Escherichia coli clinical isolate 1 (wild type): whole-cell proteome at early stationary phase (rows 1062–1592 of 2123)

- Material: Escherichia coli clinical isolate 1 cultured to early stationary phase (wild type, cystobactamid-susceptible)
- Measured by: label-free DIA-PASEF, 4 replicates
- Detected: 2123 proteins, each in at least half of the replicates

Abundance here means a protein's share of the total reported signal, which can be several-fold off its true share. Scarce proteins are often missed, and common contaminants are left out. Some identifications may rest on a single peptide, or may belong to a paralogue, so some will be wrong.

gene	protein name	amount (ppm)
yihI	Der GTPase-activating protein YihI	110
hycH	Formate hydrogenlyase maturation protein HycH	110
nanR	HTH-type transcriptional repressor NanR	110
cysP	Thiosulfate-binding protein	110
iadA	Isoaspartyl dipeptidase	110
yajD	Putative HNH nuclease YajD	110
zntA	Zinc/cadmium/lead-transporting P-type ATPase	110
queA	S-adenosylmethionine:tRNA ribosyltransferase-isomerase	110
pyrB	Aspartate carbamoyltransferase catalytic subunit	110
yigB	5-amino-6-(5-phospho-D-ribitylamino)uracil phosphatase YigB	110
yniA	Probable ketoamine kinase YniA	110
yajL	Protein/nucleic acid deglycase 3	110
flu	Antigen 43	110
purR	HTH-type transcriptional repressor PurR	110
ompT	Protease 7	110
nanA	N-acetylneuraminate lyase	110
selB	Selenocysteine-specific elongation factor	110
ynjE	Thiosulfate sulfurtransferase YnjE	110
purF	Amidophosphoribosyltransferase	110
phrB	Deoxyribodipyrimidine photo-lyase	110
yghU	Disulfide-bond oxidoreductase YghU	110
yjhU	Uncharacterized transcriptional regulator YjhU	110
serA	D-3-phosphoglycerate dehydrogenase	110
rlmM	Ribosomal RNA large subunit methyltransferase M	100
hisG	ATP phosphoribosyltransferase	100
ygbI	Uncharacterized HTH-type transcriptional regulator YgbI	100
ycjD	Uncharacterized protein YcjD	100
rlmF	Ribosomal RNA large subunit methyltransferase F	100
yfaY	NMN amidohydrolase-like protein YfaY	100
yjbD	Uncharacterized protein YjbD	100
mutH	DNA mismatch repair protein MutH	100
yheS	Probable ATP-binding protein YheS	100
nusG	Transcription termination/antitermination protein NusG	100
yidQ	Uncharacterized protein YidQ	100
cmoM	tRNA 5-carboxymethoxyuridine methyltransferase	100
aroE	Shikimate dehydrogenase (NADP(+))	100
xseA	Exodeoxyribonuclease 7 large subunit	100
dsdC	HTH-type transcriptional regulator DsdC	100
asmA	Protein AsmA	100
nnr	Bifunctional NAD(P)H-hydrate repair enzyme Nnr	100
psuG	Pseudouridine-5'-phosphate glycosidase	100
yfiL	Uncharacterized protein YfiL	100
glnH	Glutamine-binding periplasmic protein	100
crp	DNA-binding transcriptional dual regulator CRP	100
ratA	Ribosome association toxin RatA	100
dnaX	DNA polymerase III subunit tau	100
xylB	Xylulose kinase	100
yqgE	UPF0301 protein YqgE	100
ygiW	Protein YgiW	100
epd	D-erythrose-4-phosphate dehydrogenase	100
yoaA	ATP-dependent DNA helicase YoaA	100
pcm	Protein-L-isoaspartate O-methyltransferase	100
glcF	Glycolate oxidase iron-sulfur subunit	100
ybhF	Probable multidrug ABC transporter ATP-binding protein YbhF	100
rcsF	Outer membrane lipoprotein RcsF	100
rbn	Ribonuclease BN	99
hdfR	HTH-type transcriptional regulator HdfR	99
ybeD	UPF0250 protein YbeD	99
hrpB	ATP-dependent RNA helicase HrpB	99
dacB	D-alanyl-D-alanine carboxypeptidase DacB	98
cobB	NAD-dependent protein deacylase	98
hslR	Heat shock protein 15	98
proQ	RNA chaperone ProQ	98
cysA	Sulfate/thiosulfate import ATP-binding protein CysA	98
fucU	L-fucose mutarotase	97
exuT	Hexuronate transporter	97
can	Carbonic anhydrase 2	97
guaD	Guanine deaminase	97
kefG	Glutathione-regulated potassium-efflux system ancillary protein KefG	96
lolD	Lipoprotein-releasing system ATP-binding protein LolD	96
rsxG	Ion-translocating oxidoreductase complex subunit G	96
yjdC	HTH-type transcriptional regulator YjdC	96
yceI	Protein YceI	96
ypeA	Acetyltransferase YpeA	96
rarA	Replication-associated recombination protein A	96
deoR	Deoxyribose operon repressor	96
fabZ	3-hydroxyacyl-[acyl-carrier-protein] dehydratase FabZ	96
rluC	Ribosomal large subunit pseudouridine synthase C	95
fklB	FKBP-type 22 kDa peptidyl-prolyl cis-trans isomerase	95
rpoN	RNA polymerase sigma-54 factor	95
ftsB	Cell division protein FtsB	95
ycjX	Ras-like GTPase YcjX	95
yaeQ	Uncharacterized protein YaeQ	95
aidB	Putative acyl-CoA dehydrogenase AidB	95
rlmD	23S rRNA (uracil(1939)-C(5))-methyltransferase RlmD	95
ycbZ	Putative Lon protease homolog	95
entB	Enterobactin synthase component B	95
menD	2-succinyl-5-enolpyruvyl-6-hydroxy-3-cyclohexene-1-carboxylate synthase	95
ptsG	PTS system glucose-specific EIICB component	94
arnA	Bifunctional polymyxin resistance protein ArnA	94
ycaC	Probable hydrolase YcaC	94
damX	Cell division protein DamX	94
fadR	Fatty acid metabolism regulator protein	94
cysN	Sulfate adenylyltransferase subunit 1	94
zntB	Zinc transport protein ZntB	94
yrdA	Protein YrdA	94
sodB	Superoxide dismutase [Fe]	94
cpdA	3',5'-cyclic adenosine monophosphate phosphodiesterase CpdA	94
hexR	HTH-type transcriptional regulator HexR	93
pspE	Thiosulfate sulfurtransferase PspE	93
rnk	Regulator of nucleoside diphosphate kinase	93
ilvE	Branched-chain-amino-acid aminotransferase	93
yhfK	Uncharacterized protein YhfK	93
cyaY	Iron-sulfur cluster assembly protein CyaY	93
gpmI	2,3-bisphosphoglycerate-independent phosphoglycerate mutase	92
purU	Formyltetrahydrofolate deformylase	92
queE	7-carboxy-7-deazaguanine synthase	91
yggN	Uncharacterized protein YggN	91
rcsD	Phosphotransferase RcsD	91
rlhA	23S rRNA 5-hydroxycytidine C2501 synthase	91
fliA	RNA polymerase sigma factor FliA	91
deaD	ATP-dependent RNA helicase DeaD	90
nhoA	Arylamine N-acetyltransferase	90
yejF	Uncharacterized ABC transporter ATP-binding protein YejF	90
glpR	Glycerol-3-phosphate regulon repressor	90
yfeX	Dye-decolorizing peroxidase YfeX	89
ycbX	Uncharacterized protein YcbX	89
eutL	Bacterial microcompartment shell protein EutL	89
hyfI	Hydrogenase-4 component I	89
caiA	Crotonobetainyl-CoA reductase	89
nudC	NAD-capped RNA hydrolase NudC	88
yphE	Uncharacterized ABC transporter ATP-binding protein YphE	88
yjiM	Putative dehydratase subunit YjiM	88
elyC	Envelope biogenesis factor ElyC	88
pyrE	Orotate phosphoribosyltransferase	88
tamA	Translocation and assembly module subunit TamA	88
caiC	Crotonobetaine/carnitine--CoA ligase	88
secE	Protein translocase subunit SecE	87
ghrA	Glyoxylate/hydroxypyruvate reductase A	87
srlD	Sorbitol-6-phosphate 2-dehydrogenase	87
ygeR	Uncharacterized lipoprotein YgeR	86
artI	Putative ABC transporter arginine-binding protein 2	86
thrP	Threonine/serine transporter ThrP	86
msrB	Peptide methionine sulfoxide reductase MsrB	86
yqjH	NADPH-dependent ferric-chelate reductase	86
ubiD	3-octaprenyl-4-hydroxybenzoate carboxy-lyase	85
aroP	Aromatic amino acid transport protein AroP	85
fis	DNA-binding protein Fis	85
rsgA	Small ribosomal subunit biogenesis GTPase RsgA	85
eda	KHG/KDPG aldolase	84
mltB	Membrane-bound lytic murein transglycosylase B	84
ynfL	Uncharacterized HTH-type transcriptional regulator YnfL	84
ykgF	Uncharacterized electron transport protein YkgF	84
fadJ	Fatty acid oxidation complex subunit alpha	84
queF	NADPH-dependent 7-cyano-7-deazaguanine reductase	84
yqjI	Transcriptional regulator YqjI	84
radA	DNA repair protein RadA	84
fliC	Flagellin	84
mdfA	Multidrug transporter MdfA	83
amyA	Cytoplasmic alpha-amylase	83
dcrB	Inner membrane lipoprotein DcrB	82
ybiS	Probable L,D-transpeptidase YbiS	82
nei	Endonuclease 8	82
ymjC	Protein YmjC	82
ydgJ	Uncharacterized oxidoreductase YdgJ	82
yieH	6-phosphogluconate phosphatase	82
lptG	Lipopolysaccharide export system permease protein LptG	82
mdtA	Multidrug resistance protein MdtA	82
fadM	Long-chain acyl-CoA thioesterase FadM	81
yfcH	Epimerase family protein YfcH	81
rffH	Glucose-1-phosphate thymidylyltransferase 2	81
ftsX	Cell division protein FtsX	81
zntR	HTH-type transcriptional regulator ZntR	80
yqiA	Esterase YqiA	80
lamB	Maltoporin	80
hemN	Oxygen-independent coproporphyrinogen III oxidase	80
selO	Protein nucleotidyltransferase SelO	80
ygiC	Putative acid--amine ligase YgiC	79
gsiA	Glutathione import ATP-binding protein GsiA	79
parE	DNA topoisomerase 4 subunit B	79
dnaB	Replicative DNA helicase DnaB	79
dxr	1-deoxy-D-xylulose 5-phosphate reductoisomerase	79
agaR	Putative aga operon transcriptional repressor	79
pitA	Low-affinity inorganic phosphate transporter PitA	77
hybC	Hydrogenase-2 large chain	77
yacL	UPF0231 protein YacL	77
lacI	Lactose operon repressor	77
pflA	Pyruvate formate-lyase 1-activating enzyme	77
mog	Molybdopterin adenylyltransferase	77
borD	Prophage lipoprotein Bor homolog	77
ygdI	Uncharacterized lipoprotein YgdI	76
dgt	Deoxyguanosinetriphosphate triphosphohydrolase	76
ybjS	Uncharacterized protein YbjS	76
arcB	Aerobic respiration control sensor protein ArcB	75
mrcA	Penicillin-binding protein 1A	75
ynfE	Putative dimethyl sulfoxide reductase chain YnfE	75
yiaG	Uncharacterized HTH-type transcriptional regulator YiaG	75
putP	Sodium/proline symporter	75
pyrD	Dihydroorotate dehydrogenase (quinone)	75
soxR	Redox-sensitive transcriptional activator SoxR	75
gsk	Guanosine-inosine kinase	75
napA	Periplasmic nitrate reductase	74
hycE	Formate hydrogenlyase subunit 5	74
yejA	Uncharacterized protein YejA	74
tusE	Sulfurtransferase TusE	74
entC	Isochorismate synthase EntC	74
fixC	Protein FixC	74
nth	Endonuclease III	74
ldcA	Murein tetrapeptide carboxypeptidase	73
murD	UDP-N-acetylmuramoylalanine--D-glutamate ligase	73
yeaO	Uncharacterized protein YeaO	73
thiL	Thiamine-monophosphate kinase	73
betT	High-affinity choline transport protein	73
wecB	UDP-N-acetylglucosamine 2-epimerase	72
ypdB	Transcriptional regulatory protein YpdB	72
ubiU	Ubiquinone biosynthesis protein UbiU	72
oppD	Oligopeptide transport ATP-binding protein OppD	72
dlgD	2,3-diketo-L-gulonate reductase	72
yodC	Uncharacterized protein YodC	72
pncC	Nicotinamide-nucleotide amidohydrolase PncC	72
dppD	Dipeptide transport ATP-binding protein DppD	72
yeiE	Uncharacterized HTH-type transcriptional regulator YeiE	72
yfcJ	Uncharacterized MFS-type transporter YfcJ	72
pqqL	Probable zinc protease PqqL	72
ais	Lipopolysaccharide core heptose(II)-phosphate phosphatase	72
dinI	DNA damage-inducible protein I	71
apaH	Bis(5'-nucleosyl)-tetraphosphatase [symmetrical]	71
tdcB	L-threonine dehydratase catabolic TdcB	71
argH	Argininosuccinate lyase	71
hxpA	Hexitol phosphatase A	71
ygaC	Uncharacterized protein YgaC	71
coaA	Pantothenate kinase	71
hybE	Hydrogenase-2 operon protein HybE	71
tehA	Tellurite resistance protein TehA	71
yjgR	Uncharacterized protein YjgR	70
yeiG	S-formylglutathione hydrolase YeiG	70
tauB	Taurine import ATP-binding protein TauB	70
pspF	Psp operon transcriptional activator	69
smrA	Probable DNA endonuclease SmrA	69
bcsB	Cyclic di-GMP-binding protein	69
nanK	N-acetylmannosamine kinase	69
narW	Probable nitrate reductase molybdenum cofactor assembly chaperone NarW	69
ugpC	sn-glycerol-3-phosphate import ATP-binding protein UgpC	69
endA	Endonuclease-1	68
aroA	3-phosphoshikimate 1-carboxyvinyltransferase	68
yghJ	Putative lipoprotein AcfD homolog	68
yqfB	N(4)-acetylcytidine amidohydrolase	68
yidA	Sugar phosphatase YidA	68
sapA	Probable ABC transporter periplasmic-binding protein SapA	68
folB	Dihydroneopterin aldolase	68
hha	Hemolysin expression-modulating protein Hha	68
ycgN	UPF0260 protein YcgN	67
yecJ	Uncharacterized protein YecJ	67
gph	Phosphoglycolate phosphatase	67
fdx	2Fe-2S ferredoxin	67
rimK	Ribosomal protein bS6--L-glutamate ligase	67
degQ	Periplasmic pH-dependent serine endoprotease DegQ	67
waaG	Lipopolysaccharide glucosyltransferase WaaG	67
murA	UDP-N-acetylglucosamine 1-carboxyvinyltransferase	67
ybbO	Uncharacterized oxidoreductase YbbO	67
truC	tRNA pseudouridine synthase C	66
sanA	Protein SanA	66
cobT	Nicotinate-nucleotide--dimethylbenzimidazole phosphoribosyltransferase	66
gltB	Glutamate synthase [NADPH] large chain	66
tus	DNA replication terminus site-binding protein	66
selD	Selenide, water dikinase	66
ybaB	Nucleoid-associated protein YbaB	65
elbB	Glyoxalase ElbB	65
yjiR	Uncharacterized HTH-type transcriptional regulator YjiR	65
fecB	Fe(3+) dicitrate-binding periplasmic protein FecB	65
mdoB	Phosphoglycerol transferase I	65
zapA	Cell division protein ZapA	64
ushA	Protein UshA	64
djlA	Co-chaperone protein DjlA	64
infA	Translation initiation factor IF-1	63
ykgG	Uncharacterized protein YkgG	63
paeA	Polyamine export protein	63
ccmD	Heme exporter protein D	63
cecR	HTH-type transcriptional dual regulator CecR	63
aroD	3-dehydroquinate dehydratase	62
yfiB	Putative lipoprotein YfiB	62
ypfH	Esterase YpfH	62
lptA	Lipopolysaccharide export system protein LptA	62
cysJ	Sulfite reductase [NADPH] flavoprotein alpha-component	62
edd	Phosphogluconate dehydratase	62
fimC	Chaperone protein FimC	62
metN	Methionine import ATP-binding protein MetN	62
hybA	Hydrogenase-2 operon protein HybA	62
folC	Dihydrofolate synthase/folylpolyglutamate synthase	62
exbB	Biopolymer transport protein ExbB	61
pmrD	Signal transduction protein PmrD	61
citF	Citrate lyase alpha chain	61
ydjF	Uncharacterized HTH-type transcriptional regulator YdjF	61
wzzB	Chain length determinant protein	61
tsaB	tRNA threonylcarbamoyladenosine biosynthesis protein TsaB	61
yjbB	Putative inorganic phosphate export protein YjbB	60
hybB	Probable Ni/Fe-hydrogenase 2 b-type cytochrome subunit	60
malM	Maltose operon periplasmic protein	60
hypD	Hydrogenase maturation factor HypD	60
ycaO	Ribosomal protein S12 methylthiotransferase accessory factor YcaO	60
fic	Probable protein adenylyltransferase Fic	60
sad	Succinate semialdehyde dehydrogenase [NAD(P)+] Sad	59
mobB	Molybdopterin-guanine dinucleotide biosynthesis adapter protein	59
malK	Maltose/maltodextrin import ATP-binding protein MalK	59
ygbA	Uncharacterized protein YgbA	59
aroH	Phospho-2-dehydro-3-deoxyheptonate aldolase, Trp-sensitive	59
arnC	Undecaprenyl-phosphate 4-deoxy-4-formamido-L-arabinose transferase	59
norR	Anaerobic nitric oxide reductase transcription regulator NorR	59
bioD1	ATP-dependent dethiobiotin synthetase BioD 1	59
ansB	L-asparaginase 2	59
nagK	N-acetyl-D-glucosamine kinase	59
yqjK	Uncharacterized protein YqjK	59
ybhJ	Uncharacterized protein YbhJ	59
yigL	Pyridoxal phosphate phosphatase YigL	59
bcsC	Cellulose synthase operon protein C	59
uidA	Beta-glucuronidase	58
ygiB	UPF0441 protein YgiB	58
nupC	Nucleoside permease NupC	58
nusB	Transcription antitermination protein NusB	58
moeB	Molybdopterin-synthase adenylyltransferase	58
acpS	Holo-[acyl-carrier-protein] synthase	58
tsaC	Threonylcarbamoyl-AMP synthase	58
ptrB	Protease 2	58
srlR	Glucitol operon repressor	58
mhpR	DNA-binding transcriptional activator MhpR	58
purT	Formate-dependent phosphoribosylglycinamide formyltransferase	57
lhgD	L-2-hydroxyglutarate dehydrogenase	57
mlaC	Intermembrane phospholipid transport system binding protein MlaC	57
nirD	Nitrite reductase (NADH) small subunit	57
yiiQ	Uncharacterized protein YiiQ	57
uxuR	Uxu operon transcriptional regulator	57
aegA	Putative oxidoreductase AegA	57
ygfA	5-formyltetrahydrofolate cyclo-ligase	57
degS	Serine endoprotease DegS	57
yciN	Protein YciN	56
tehB	Tellurite methyltransferase	56
cmoA	Carboxy-S-adenosyl-L-methionine synthase	56
yfcF	Glutathione S-transferase YfcF	56
panE	2-dehydropantoate 2-reductase	56
lysC	Lysine-sensitive aspartokinase 3	56
surE	5'/3'-nucleotidase SurE	56
cysG	Siroheme synthase	56
metB	Cystathionine gamma-synthase	56
fadE	Acyl-coenzyme A dehydrogenase	55
yoaE	UPF0053 inner membrane protein YoaE	55
malE	Maltose/maltodextrin-binding periplasmic protein	55
uhpA	Transcriptional regulatory protein UhpA	55
mpaA	Murein peptide amidase A	55
ptsN	Nitrogen regulatory protein	55
dmsB	Anaerobic dimethyl sulfoxide reductase chain B	55
syd	Protein Syd	55
rdsA	Ribosomal RNA dihydrouridine synthase	55
tyrB	Aromatic-amino-acid aminotransferase	55
iscA	Iron-binding protein IscA	55
glgB	1,4-alpha-glucan branching enzyme GlgB	55
yibF	Uncharacterized GST-like protein YibF	55
btuB	Vitamin B12 transporter BtuB	55
rnm	5'-3' exoribonuclease Rnm	55
pdeK	Probable cyclic di-GMP phosphodiesterase PdeK	54
sapF	Putrescine export system ATP-binding protein SapF	54
ampD	1,6-anhydro-N-acetylmuramyl-L-alanine amidase AmpD	54
yehS	Uncharacterized protein YehS	54
ydhR	Putative monooxygenase YdhR	54
sfsA	Sugar fermentation stimulation protein A	54
mdlA	Multidrug resistance-like ATP-binding protein MdlA	53
garL	5-keto-4-deoxy-D-glucarate aldolase	53
ybgI	GTP cyclohydrolase 1 type 2 homolog	53
yjaB	Peptidyl-lysine N-acetyltransferase YjaB	53
narQ	Nitrate/nitrite sensor protein NarQ	53
ydcT	Uncharacterized ABC transporter ATP-binding protein YdcT	53
pqiB	Intermembrane transport protein PqiB	53
treB	PTS system trehalose-specific EIIBC component	53
wcaA	Putative colanic acid biosynthesis glycosyl transferase WcaA	53
yahJ	Uncharacterized protein YahJ	53
hisJ	Histidine-binding periplasmic protein	53
ybiT	Probable ATP-binding protein YbiT	53
astD	N-succinylglutamate 5-semialdehyde dehydrogenase	53
mhpC	2-hydroxy-6-oxononadienedioate/2-hydroxy-6-oxononatrienedioate hydrolase	52
sseB	Protein SseB	52
cpxA	Sensor histidine kinase CpxA	52
apbE	FAD:protein FMN transferase	52
yafD	UPF0294 protein YafD	52
gudD	Glucarate dehydratase	52
glcC	Glc operon transcriptional activator	52
eutM	Bacterial microcompartment shell protein EutM	52
hemW	Heme chaperone HemW	52
yaiW	Uncharacterized protein YaiW	51
patD	Gamma-aminobutyraldehyde dehydrogenase	51
elaA	Protein ElaA	51
ycjG	L-Ala-D/L-Glu epimerase	51
lasT	Uncharacterized tRNA/rRNA methyltransferase LasT	51
cutC	PF03932 family protein CutC	51
fepA	Ferrienterobactin receptor	51
actP	Cation/acetate symporter ActP	51
yddM	Uncharacterized HTH-type transcriptional regulator YddM	50
metF	5,10-methylenetetrahydrofolate reductase	50
ybiW	Probable dehydratase YbiW	50
rlmE	Ribosomal RNA large subunit methyltransferase E	50
leuB	3-isopropylmalate dehydrogenase	50
ulaR	HTH-type transcriptional regulator UlaR	50
yqgF	Putative pre-16S rRNA nuclease	50
ugpB	sn-glycerol-3-phosphate-binding periplasmic protein UgpB	50
pyrI	Aspartate carbamoyltransferase regulatory chain	50
nuoK	NADH-quinone oxidoreductase subunit K	50
yeeA	Inner membrane protein YeeA	50
yfiH	Purine nucleoside phosphorylase YfiH	50
lacZ	Beta-galactosidase	49
ybeM	Putative protein YbeM	49
yeiR	Zinc chaperone YeiR	49
tcyJ	L-cystine-binding protein TcyJ	49
blc	Outer membrane lipoprotein Blc	49
yecF	Uncharacterized protein YecF	49
phoU	Phosphate-specific transport system accessory protein PhoU	49
yoaH	UPF0181 protein YoaH	49
sodA	Superoxide dismutase [Mn]	48
potG	Putrescine transport ATP-binding protein PotG	48
mfd	Transcription-repair-coupling factor	48
carA	Carbamoyl phosphate synthase small chain	48
ycgM	Oxaloacetate tautomerase YcgM	48
mtfA	Mlc titration factor A	48
fadA	3-ketoacyl-CoA thiolase FadA	48
ybhC	Putative acyl-CoA thioester hydrolase YbhC	48
queC	7-cyano-7-deazaguanine synthase	48
ftsQ	Cell division protein FtsQ	48
mltC	Membrane-bound lytic murein transglycosylase C	47
trpA	Tryptophan synthase alpha chain	47
cpdB	2',3'-cyclic-nucleotide 2'-phosphodiesterase/3'-nucleotidase	47
glgX	Glycogen debranching enzyme	47
solA	N-methyl-L-tryptophan oxidase	47
torS	Sensor protein TorS	47
nrfA	Cytochrome c-552	47
treF	Cytoplasmic trehalase	47
rseA	Anti-sigma-E factor RseA	47
ykfG	UPF0758 protein YkfG	46
yddE	Uncharacterized isomerase YddE	46
pdxA	4-hydroxythreonine-4-phosphate dehydrogenase	46
uxaC	Uronate isomerase	46
ftsL	Cell division protein FtsL	46
qseB	Transcriptional regulatory protein QseB	46
yhdP	Intermembrane phospholipid transporter YhdP	46
codA	Cytosine deaminase	46
bluR	HTH-type transcriptional repressor BluR	45
nagE	PTS system N-acetylglucosamine-specific EIICBA component	45
ycjW	Uncharacterized HTH-type transcriptional regulator YcjW	45
ygaP	Thiosulfate sulfurtransferase YgaP	45
rspA	Starvation-sensing protein RspA	45
ydhL	Uncharacterized protein YdhL	45
rimJ	[Ribosomal protein uS5]-alanine N-acetyltransferase	45
chbA	PTS system N,N'-diacetylchitobiose-specific EIIA component	45
ykgE	Uncharacterized protein YkgE	45
pgrR	HTH-type transcriptional regulator PgrR	45
fabY	Probable acyltransferase FabY	45
yciT	Uncharacterized HTH-type transcriptional regulator YciT	45
yigA	Uncharacterized protein YigA	45
ddlB	D-alanine--D-alanine ligase B	44
rlmC	23S rRNA (uracil(747)-C(5))-methyltransferase RlmC	44
yaeP	UPF0253 protein YaeP	44
insB2/insB3	Insertion element IS1 2 protein InsB	44
ispH	4-hydroxy-3-methylbut-2-enyl diphosphate reductase	44
yedP	Mannosyl-3-phosphoglycerate phosphatase	44
dgoR	Galactonate operon transcriptional repressor	44
kdgK	2-dehydro-3-deoxygluconokinase	44
gpr	L-glyceraldehyde 3-phosphate reductase	44
arnT	Undecaprenyl phosphate-alpha-4-amino-4-deoxy-L-arabinose arabinosyl transferase	43
narP	Nitrate/nitrite response regulator protein NarP	43
sbcD	Nuclease SbcCD subunit D	43
lysP	Lysine-specific permease LysP	43
metAS	Homoserine O-succinyltransferase	43
ubiB	Probable protein kinase UbiB	43
narI	Respiratory nitrate reductase 1 gamma chain	42
tesA	Thioesterase 1/protease 1/lysophospholipase L1	42
yefM	Antitoxin YefM	42
prlF	Antitoxin PrlF	42
mepA	Penicillin-insensitive murein endopeptidase	42
glaR	HTH-type transcriptional repressor GlaR	41
speF	Inducible ornithine decarboxylase	41
loiP	Metalloprotease LoiP	41
rseP	Regulator of sigma-E protease RseP	41
fhuA	Ferrichrome outer membrane transporter/phage receptor	41
yfcL	Uncharacterized protein YfcL	41
tamB	Translocation and assembly module subunit TamB	41
yebG	Uncharacterized protein YebG	41
mipA	MltA-interacting protein	41
diaA	DnaA initiator-associating protein DiaA	41
ybcY	Putative uncharacterized protein YbcY	41
yfcC	Putative basic amino acid antiporter YfcC	41
pldB	Lysophospholipase L2	40
bcsE	Cyclic di-GMP binding protein BcsE	40
yjjU	Uncharacterized protein YjjU	40
clsB	Cardiolipin synthase B	40
ecpC	Probable outer membrane usher protein EcpC	40
menC	o-succinylbenzoate synthase	40
gcd	Quinoprotein glucose dehydrogenase	40
argE	Acetylornithine deacetylase	40
malZ	Maltodextrin glucosidase	40
rnhA	Ribonuclease HI	40
ykgO	Large ribosomal subunit protein bL36B	40
manA	Mannose-6-phosphate isomerase	40
dusA	tRNA-dihydrouridine(20/20a) synthase	40
ulaD	3-keto-L-gulonate-6-phosphate decarboxylase UlaD	39
gsiB	Glutathione-binding protein GsiB	39
nupG	Nucleoside permease NupG	39
ytfB	Cell division protein YtfB	39
slyD	FKBP-type peptidyl-prolyl cis-trans isomerase SlyD	39
rcnB	Nickel/cobalt homeostasis protein RcnB	39
nfsA	Oxygen-insensitive NADPH nitroreductase	39
uacR	Putative uric acid sigma-54-dependent transcriptional regulator UacR	39
amiD	N-acetylmuramoyl-L-alanine amidase AmiD	39
fadB	Fatty acid oxidation complex subunit alpha	39
lptF	Lipopolysaccharide export system permease protein LptF	39
dapE	Succinyl-diaminopimelate desuccinylase	39
mraZ	Transcriptional regulator MraZ	39
yfhM	Alpha-2-macroglobulin	38
rbsK	Ribokinase	38
pepB	Peptidase B	38
narV	Respiratory nitrate reductase 2 gamma chain	38
amiB	N-acetylmuramoyl-L-alanine amidase AmiB	38
ibpB	Small heat shock protein IbpB	38
livG	High-affinity branched-chain amino acid transport ATP-binding protein LivG	38
fdhF	Formate dehydrogenase H	38
cysH	Phosphoadenosine 5'-phosphosulfate reductase	38
rffG	dTDP-glucose 4,6-dehydratase 2	38
frmR	Transcriptional repressor FrmR	38
xseB	Exodeoxyribonuclease 7 small subunit	38
ygjR	Uncharacterized oxidoreductase YgjR	38
acpT	4'-phosphopantetheinyl transferase AcpT	38
yoeB	Toxin YoeB	38
cspG/cspI/cspB	Cold shock-like protein CspG	38
yjhQ	Uncharacterized N-acetyltransferase YjhQ	37
hofQ	DNA utilization protein HofQ	37
sohB	Probable protease SohB	37
fumD	Fumarase D	37
yiaF	Uncharacterized protein YiaF	37
fadH	2,4-dienoyl-CoA reductase [(2E)-enoyl-CoA-producing]	37
hyaF	Hydrogenase-1 operon protein HyaF	37
nlpE	Lipoprotein NlpE	37
rlmN	Dual-specificity RNA methyltransferase RlmN	37
ygaV	HTH-type transcriptional regulator YgaV	37
ytfQ	Galactofuranose-binding protein YtfQ	37
corA	Magnesium transport protein CorA	37
ade	Adenine deaminase	37